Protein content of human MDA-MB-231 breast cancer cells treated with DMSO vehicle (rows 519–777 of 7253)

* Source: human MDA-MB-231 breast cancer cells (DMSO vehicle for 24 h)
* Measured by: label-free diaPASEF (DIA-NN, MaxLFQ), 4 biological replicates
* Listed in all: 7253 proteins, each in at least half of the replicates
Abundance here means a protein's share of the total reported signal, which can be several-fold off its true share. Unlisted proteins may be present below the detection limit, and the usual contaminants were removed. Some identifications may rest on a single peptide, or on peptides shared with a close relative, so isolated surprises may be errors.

| rank | gene name | description | share (ppm) |
| --- | --- | --- | --- |
| 519 | PSMB1 | Proteasome subunit beta type-1 | 350 |
| 520 | SSRP1 | FACT complex subunit SSRP1 | 350 |
| 521 | PGRMC1/PGRMC2 | Membrane-associated progesterone receptor component 1 | 350 |
| 522 | HP1BP3 | Heterochromatin protein 1-binding protein 3 | 350 |
| 523 | SLC25A4/SLC25A6 | ADP/ATP translocase 1 | 350 |
| 524 | PRKDC | DNA-dependent protein kinase catalytic subunit | 350 |
| 525 | PNP | Purine nucleoside phosphorylase | 350 |
| 526 | DDX50/DDX21 | ATP-dependent RNA helicase DDX50 | 350 |
| 527 | ECHS1 | Enoyl-CoA hydratase, mitochondrial | 350 |
| 528 | PARP1 | Poly [ADP-ribose] polymerase 1 | 350 |
| 529 | HNRNPF | Heterogeneous nuclear ribonucleoprotein F | 350 |
| 530 | KIF5B | Kinesin-1 heavy chain | 350 |
| 531 | SNRPGP15/SNRPG | Putative small nuclear ribonucleoprotein G-like protein 15 | 350 |
| 532 | SLC1A5 | Neutral amino acid transporter B(0) | 340 |
| 533 | DDX6 | Probable ATP-dependent RNA helicase DDX6 | 340 |
| 534 | UAP1 | UDP-N-acetylhexosamine pyrophosphorylase | 340 |
| 535 | CAD | Multifunctional protein CAD | 340 |
| 536 | PRSS3 | Trypsin-3 | 340 |
| 537 | GOT2 | Aspartate aminotransferase, mitochondrial | 340 |
| 538 | HYOU1 | Hypoxia up-regulated protein 1 | 340 |
| 539 | TMED10 | Transmembrane emp24 domain-containing protein 10 | 340 |
| 540 | SEPTIN2 | Septin-2 | 340 |
| 541 | FH | Fumarate hydratase, mitochondrial | 340 |
| 542 | RPN2 | Dolichyl-diphosphooligosaccharide--protein glycosyltransferase subunit 2 | 340 |
| 543 | UGP2 | UTP--glucose-1-phosphate uridylyltransferase | 330 |
| 544 | SEC61B | Protein transport protein Sec61 subunit beta | 330 |
| 545 | U2AF1 | Splicing factor U2AF 35 kDa subunit | 330 |
| 546 | BTF3 | Transcription factor BTF3 | 330 |
| 547 | VAT1 | Synaptic vesicle membrane protein VAT-1 homolog | 330 |
| 548 | ELAVL1 | ELAV-like protein 1 | 330 |
| 549 | HNRNPH3 | Heterogeneous nuclear ribonucleoprotein H3 | 330 |
| 550 | PRPF19 | Pre-mRNA-processing factor 19 | 330 |
| 551 | SLC27A4 | Long-chain fatty acid transport protein 4 | 330 |
| 552 | EIF3M | Eukaryotic translation initiation factor 3 subunit M | 330 |
| 553 | SRSF6 | Serine/arginine-rich splicing factor 6 | 330 |
| 554 | ELOC | Elongin-C | 330 |
| 555 | EMP3 | Epithelial membrane protein 3 | 330 |
| 556 | RUVBL2 | RuvB-like 2 | 330 |
| 557 | CKAP4 | Cytoskeleton-associated protein 4 | 330 |
| 558 | PSMB2 | Proteasome subunit beta type-2 | 330 |
| 559 | STRAP | Serine-threonine kinase receptor-associated protein | 330 |
| 560 | SERPINH1 | Serpin H1 | 320 |
| 561 | DUT | Deoxyuridine 5'-triphosphate nucleotidohydrolase, mitochondrial | 320 |
| 562 | RUVBL1 | RuvB-like 1 | 320 |
| 563 | COTL1 | Coactosin-like protein | 320 |
| 564 | SRSF9 | Serine/arginine-rich splicing factor 9 | 320 |
| 565 | PPA2 | Inorganic pyrophosphatase 2, mitochondrial | 320 |
| 566 | SCP2 | Sterol carrier protein 2 | 320 |
| 567 | RARS1 | Arginine--tRNA ligase, cytoplasmic | 320 |
| 568 | NARS1 | Asparagine--tRNA ligase, cytoplasmic | 320 |
| 569 | STAT1 | Signal transducer and activator of transcription 1-alpha/beta | 320 |
| 570 | SSBP1 | Single-stranded DNA-binding protein, mitochondrial | 320 |
| 571 | MARCKS | Myristoylated alanine-rich C-kinase substrate | 320 |
| 572 | ADH5 | Alcohol dehydrogenase class-3 | 320 |
| 573 | CAST | Calpastatin | 320 |
| 574 | FEN1 | Flap endonuclease 1 | 320 |
| 575 | CAPRIN1 | Caprin-1 | 320 |
| 576 | PSMC6 | 26S proteasome regulatory subunit 10B | 320 |
| 577 | HSPB1 | Heat shock protein beta-1 | 320 |
| 578 | RAB2A/RAB2B | Ras-related protein Rab-2A | 320 |
| 579 | PSMD14 | 26S proteasome non-ATPase regulatory subunit 14 | 320 |
| 580 | EIF3G | Eukaryotic translation initiation factor 3 subunit G | 320 |
| 581 | MBOAT7 | Membrane-bound acylglycerophosphatidylinositol O-acyltransferase MBOAT7 | 320 |
| 582 | NUDCD1 | NudC domain-containing protein 1 | 320 |
| 583 | ERO1A | ERO1-like protein alpha | 320 |
| 584 | PUF60 | Poly(U)-binding-splicing factor PUF60 | 320 |
| 585 | COX6C | Cytochrome c oxidase subunit 6C | 310 |
| 586 | ARL1 | ADP-ribosylation factor-like protein 1 | 310 |
| 587 | FKBP4 | Peptidyl-prolyl cis-trans isomerase FKBP4 | 310 |
| 588 | AP2B1 | AP-2 complex subunit beta | 310 |
| 589 | EIF5B | Eukaryotic translation initiation factor 5B | 310 |
| 590 | ETF1 | Eukaryotic peptide chain release factor subunit 1 | 310 |
| 591 | GBE1 | 1,4-alpha-glucan-branching enzyme | 310 |
| 592 | PLIN3 | Perilipin-3 | 310 |
| 593 | PDLIM7 | PDZ and LIM domain protein 7 | 310 |
| 594 | HM13 | Signal peptide peptidase | 310 |
| 595 | KARS1 | Lysine--tRNA ligase | 310 |
| 596 | PGM1 | Phosphoglucomutase-1 | 310 |
| 597 | RAB35 | Ras-related protein Rab-35 | 310 |
| 598 | ASNS | Asparagine synthetase [glutamine-hydrolyzing] | 310 |
| 599 | SBDS | Ribosome maturation protein SBDS | 310 |
| 600 | AHSA1 | Activator of 90 kDa heat shock protein ATPase homolog 1 | 310 |
| 601 | RCN1 | Reticulocalbin-1 | 310 |
| 602 | EWSR1 | RNA-binding protein EWS | 310 |
| 603 | TPM1 | Tropomyosin alpha-1 chain | 310 |
| 604 | IQGAP1 | Ras GTPase-activating-like protein IQGAP1 | 300 |
| 605 | ANP32E | Acidic leucine-rich nuclear phosphoprotein 32 family member E | 300 |
| 606 | PSAT1 | Phosphoserine aminotransferase | 300 |
| 607 | H1-0 | Histone H1.0 | 300 |
| 608 | HADHA | Trifunctional enzyme subunit alpha, mitochondrial | 300 |
| 609 | SARNP | SAP domain-containing ribonucleoprotein | 300 |
| 610 | TUBB6 | Tubulin beta-6 chain | 300 |
| 611 | TNFAIP2 | Tumor necrosis factor alpha-induced protein 2 | 300 |
| 612 | PSMD11 | 26S proteasome non-ATPase regulatory subunit 11 | 300 |
| 613 | FKBP2 | Peptidyl-prolyl cis-trans isomerase FKBP2 | 300 |
| 614 | TMED9 | Transmembrane emp24 domain-containing protein 9 | 300 |
| 615 | SUGT1 | Protein SGT1 homolog | 300 |
| 616 | G6PD | Glucose-6-phosphate 1-dehydrogenase | 300 |
| 617 | LSM4 | U6 snRNA-associated Sm-like protein LSm4 | 300 |
| 618 | CYC1 | Cytochrome c1, heme protein, mitochondrial | 300 |
| 619 | NUCKS1 | Nuclear ubiquitous casein and cyclin-dependent kinase substrate 1 | 300 |
| 620 | EDF1 | Endothelial differentiation-related factor 1 | 300 |
| 621 | TMEM109 | Voltage-gated monoatomic cation channel TMEM109 | 300 |
| 622 | FABP5 | Fatty acid-binding protein 5 | 300 |
| 623 | RBM14 | RNA-binding protein 14 | 300 |
| 624 | DTYMK | Thymidylate kinase | 300 |
| 625 | PSMD8 | 26S proteasome non-ATPase regulatory subunit 8 | 290 |
| 626 | PRMT5 | Protein arginine N-methyltransferase 5 | 290 |
| 627 | TNPO2/TNPO1 | Transportin-2 | 290 |
| 628 | NSDHL | Sterol-4-alpha-carboxylate 3-dehydrogenase, decarboxylating | 290 |
| 629 | PRDX5 | Peroxiredoxin-5, mitochondrial | 290 |
| 630 | ADSS2 | Adenylosuccinate synthetase isozyme 2 | 290 |
| 631 | GART | Trifunctional purine biosynthetic protein adenosine-3 | 290 |
| 632 | SND1 | Staphylococcal nuclease domain-containing protein 1 | 290 |
| 633 | TMA7 | Translation machinery-associated protein 7 | 290 |
| 634 | PCK2 | Phosphoenolpyruvate carboxykinase [GTP], mitochondrial | 290 |
| 635 | MYDGF | Myeloid-derived growth factor | 290 |
| 636 | PSMD12 | 26S proteasome non-ATPase regulatory subunit 12 | 290 |
| 637 | GNB1/GNB2/GNB4 | Guanine nucleotide-binding protein G(I)/G(S)/G(T) subunit beta-1 | 290 |
| 638 | BLMH | Bleomycin hydrolase | 290 |
| 639 | SEPTIN7 | Septin-7 | 290 |
| 640 | SF1 | Splicing factor 1 | 290 |
| 641 | HMGB3 | High mobility group protein B3 | 290 |
| 642 | EPRS1 | Bifunctional glutamate/proline--tRNA ligase | 290 |
| 643 | RBM3 | RNA-binding protein 3 | 290 |
| 644 | MCTS1 | Malignant T-cell-amplified sequence 1 | 290 |
| 645 | DNAJB1 | DnaJ homolog subfamily B member 1 | 280 |
| 646 | COPA | Coatomer subunit alpha | 280 |
| 647 | TRIR | Telomerase RNA component interacting RNase | 280 |
| 648 | LGALS3 | Galectin-3 | 280 |
| 649 | SUPT16H | FACT complex subunit SPT16 | 280 |
| 650 | SFN | 14-3-3 protein sigma | 280 |
| 651 | NOP56 | Nucleolar protein 56 | 280 |
| 652 | CAPG | Macrophage-capping protein | 280 |
| 653 | ATP5MF | ATP synthase F(0) complex subunit f, mitochondrial | 280 |
| 654 | SNRNP200 | U5 small nuclear ribonucleoprotein 200 kDa helicase | 280 |
| 655 | PYGB | Glycogen phosphorylase, brain form | 280 |
| 656 | EEF1E1 | Eukaryotic translation elongation factor 1 epsilon-1 | 280 |
| 657 | LAMP2 | Lysosome-associated membrane glycoprotein 2 | 280 |
| 658 | CD63 | CD63 antigen | 280 |
| 659 | CTNND1 | Catenin delta-1 | 280 |
| 660 | RALYL | RNA-binding Raly-like protein | 280 |
| 661 | SRP9 | Signal recognition particle 9 kDa protein | 280 |
| 662 | TIMM44 | Mitochondrial import inner membrane translocase subunit TIM44 | 280 |
| 663 | HK1/HK2 | Hexokinase-1 | 280 |
| 664 | RALY | RNA-binding protein Raly | 280 |
| 665 | EIF3K | Eukaryotic translation initiation factor 3 subunit K | 280 |
| 666 | EIF5 | Eukaryotic translation initiation factor 5 | 280 |
| 667 | XPO1 | Exportin-1 | 270 |
| 668 | SDHA | Succinate dehydrogenase [ubiquinone] flavoprotein subunit, mitochondrial | 270 |
| 669 | NAA20 | N-alpha-acetyltransferase 20 | 270 |
| 670 | DDB1 | DNA damage-binding protein 1 | 270 |
| 671 | EGFR | Epidermal growth factor receptor | 270 |
| 672 | RTN3 | Reticulon-3 | 270 |
| 673 | CPNE1 | Copine-1 | 270 |
| 674 | PDCD6IP | Programmed cell death 6-interacting protein | 270 |
| 675 | ST13 | Hsc70-interacting protein | 270 |
| 676 | BRIX1 | Ribosome biogenesis protein BRX1 homolog | 270 |
| 677 | RSL1D1 | Ribosomal L1 domain-containing protein 1 | 270 |
| 678 | ABCE1 | ATP-binding cassette sub-family E member 1 | 270 |
| 679 | SERPINB6 | Serpin B6 | 270 |
| 680 | VARS1 | Valine--tRNA ligase | 270 |
| 681 | IDH1/IDH2 | Isocitrate dehydrogenase [NADP] cytoplasmic | 270 |
| 682 | NPEPPS | Puromycin-sensitive aminopeptidase | 270 |
| 683 | TXNRD1 | Thioredoxin reductase 1, cytoplasmic | 270 |
| 684 | BUB3 | Mitotic checkpoint protein BUB3 | 270 |
| 685 | SIPA1 | Signal-induced proliferation-associated protein 1 | 270 |
| 686 | RAB8B | Ras-related protein Rab-8B | 270 |
| 687 | CYCS | Cytochrome c | 270 |
| 688 | CD59 | CD59 glycoprotein | 270 |
| 689 | MCM3 | DNA replication licensing factor MCM3 | 270 |
| 690 | CORO1B | Coronin-1B | 270 |
| 691 | CFL2 | Cofilin-2 | 270 |
| 692 | CKB | Creatine kinase B-type | 270 |
| 693 | SPTBN2/SPTBN1 | Spectrin beta chain, non-erythrocytic 2 | 270 |
| 694 | RRBP1 | Ribosome-binding protein 1 | 260 |
| 695 | COLGALT1 | Procollagen galactosyltransferase 1 | 260 |
| 696 | CDV3 | Protein CDV3 homolog | 260 |
| 697 | ACAT1 | Acetyl-CoA acetyltransferase, mitochondrial | 260 |
| 698 | VAPB/VAPA | Vesicle-associated membrane protein-associated protein B/C | 260 |
| 699 | RBM25 | RNA-binding protein 25 | 260 |
| 700 | MAGOH/MAGOHB | Protein mago nashi homolog | 260 |
| 701 | SF3B2 | Splicing factor 3B subunit 2 | 260 |
| 702 | CCT6B | T-complex protein 1 subunit zeta-2 | 260 |
| 703 | CSNK2A1 | Casein kinase II subunit alpha | 260 |
| 704 | ATL3 | Atlastin-3 | 260 |
| 705 | TOMM34 | Mitochondrial import receptor subunit TOM34 | 260 |
| 706 | HADHB | Trifunctional enzyme subunit beta, mitochondrial | 260 |
| 707 | NACA | Nascent polypeptide-associated complex subunit alpha, muscle-specific form | 260 |
| 708 | SPANXB1 | Sperm protein associated with the nucleus on the X chromosome B1 | 260 |
| 709 | UBE2M | NEDD8-conjugating enzyme Ubc12 | 260 |
| 710 | TMEM43 | Transmembrane protein 43 | 260 |
| 711 | FXR1/FXR2/FMR1 | RNA-binding protein FXR1 | 260 |
| 712 | PSME2 | Proteasome activator complex subunit 2 | 260 |
| 713 | GMPS | GMP synthase [glutamine-hydrolyzing] | 260 |
| 714 | YBX3/YBX1 | Y-box-binding protein 3 | 260 |
| 715 | OLA1 | Obg-like ATPase 1 | 260 |
| 716 | UQCR10 | Cytochrome b-c1 complex subunit 9 | 260 |
| 717 | EBNA1BP2 | Probable rRNA-processing protein EBP2 | 260 |
| 718 | SLIRP | SRA stem-loop-interacting RNA-binding protein, mitochondrial | 260 |
| 719 | SQSTM1 | Sequestosome-1 | 260 |
| 720 | GTPBP4 | GTP-binding protein 4 | 260 |
| 721 | HPRT1 | Hypoxanthine-guanine phosphoribosyltransferase | 250 |
| 722 | EIF3D | Eukaryotic translation initiation factor 3 subunit D | 250 |
| 723 | HNRNPH2 | Heterogeneous nuclear ribonucleoprotein H2 | 250 |
| 724 | EIF2S2 | Eukaryotic translation initiation factor 2 subunit 2 | 250 |
| 725 | UBE2L3 | Ubiquitin-conjugating enzyme E2 L3 | 250 |
| 726 | SEC22B | Vesicle-trafficking protein SEC22b | 250 |
| 727 | POLD1 | DNA polymerase delta catalytic subunit | 250 |
| 728 | GLRX3 | Glutaredoxin-3 | 250 |
| 729 | MGST1 | Microsomal glutathione S-transferase 1 | 250 |
| 730 | MYG1 | MYG1 exonuclease | 250 |
| 731 | ESYT1 | Extended synaptotagmin-1 | 250 |
| 732 | YARS1 | Tyrosine--tRNA ligase, cytoplasmic | 250 |
| 733 | NUDT21 | Cleavage and polyadenylation specificity factor subunit 5 | 250 |
| 734 | NAA15 | N-alpha-acetyltransferase 15, NatA auxiliary subunit | 250 |
| 735 | VBP1 | Prefoldin subunit 3 | 250 |
| 736 | PTMS | Parathymosin | 250 |
| 737 | NIBAN2 | Protein Niban 2 | 250 |
| 738 | RAB6A/RAB6B | Ras-related protein Rab-6A | 250 |
| 739 | SF3B1 | Splicing factor 3B subunit 1 | 250 |
| 740 | GOT1 | Aspartate aminotransferase, cytoplasmic | 250 |
| 741 | HARS1/HARS2 | Histidine--tRNA ligase, cytoplasmic | 250 |
| 742 | RAB1B | Ras-related protein Rab-1B | 250 |
| 743 | PSMD6 | 26S proteasome non-ATPase regulatory subunit 6 | 250 |
| 744 | RAB10 | Ras-related protein Rab-10 | 250 |
| 745 | NOP2 | 28S rRNA (cytosine(4447)-C(5))-methyltransferase | 250 |
| 746 | CBR1 | Carbonyl reductase [NADPH] 1 | 250 |
| 747 | EIF2S3 | Eukaryotic translation initiation factor 2 subunit 3 | 250 |
| 748 | NHP2 | H/ACA ribonucleoprotein complex subunit 2 | 250 |
| 749 | ARPC1B/ARPC1A | Actin-related protein 2/3 complex subunit 1B | 250 |
| 750 | TOP2A/TOP2B | DNA topoisomerase 2-alpha | 250 |
| 751 | RAB14 | Ras-related protein Rab-14 | 250 |
| 752 | HPCAL1 | Hippocalcin-like protein 1 | 250 |
| 753 | TMED7 | Transmembrane emp24 domain-containing protein 7 | 250 |
| 754 | CD151 | CD151 antigen | 250 |
| 755 | ATP5PB | ATP synthase peripheral stalk subunit b, mitochondrial | 250 |
| 756 | RTCB | RNA-splicing ligase RtcB homolog | 250 |
| 757 | ATOX1 | Copper transport protein ATOX1 | 250 |
| 758 | SF3B3 | Splicing factor 3B subunit 3 | 250 |
| 759 | SLC7A5/SLC7A6 | Large neutral amino acids transporter small subunit 1 | 250 |
| 760 | DYNLL1/DYNLL2 | Dynein light chain 1, cytoplasmic | 240 |
| 761 | LBR | Delta(14)-sterol reductase LBR | 240 |
| 762 | CPNE3 | Copine-3 | 240 |
| 763 | RAD23A/RAD23B | UV excision repair protein RAD23 homolog A | 240 |
| 764 | RPL36AL | Ribosomal protein eL42-like | 240 |
| 765 | ARPC5 | Actin-related protein 2/3 complex subunit 5 | 240 |
| 766 | GMFB | Glia maturation factor beta | 240 |
| 767 | PDLIM1 | PDZ and LIM domain protein 1 | 240 |
| 768 | CSRP1 | Cysteine and glycine-rich protein 1 | 240 |
| 769 | TXNDC12 | Thioredoxin domain-containing protein 12 | 240 |
| 770 | ACSL4/ACSL3 | Long-chain-fatty-acid--CoA ligase 4 | 240 |
| 771 | ALDOC | Fructose-bisphosphate aldolase C | 240 |
| 772 | KRT7 | Keratin, type II cytoskeletal 7 | 240 |
| 773 | ADK | Adenosine kinase | 240 |
| 774 | NAA50 | N-alpha-acetyltransferase 50 | 240 |
| 775 | PSMB6 | Proteasome subunit beta type-6 | 240 |
| 776 | PSMD7 | 26S proteasome non-ATPase regulatory subunit 7 | 240 |
| 777 | CSNK2B | Casein kinase II subunit beta | 240 |